# Aspartylvaline

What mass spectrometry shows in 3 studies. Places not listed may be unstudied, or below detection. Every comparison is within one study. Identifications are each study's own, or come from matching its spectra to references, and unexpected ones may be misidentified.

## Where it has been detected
blood plasma (Homo sapiens)	1 study
blood serum (Homo sapiens)	1 study
liver (Homo sapiens)	1 study
small intestinal content (Mus musculus)	1 study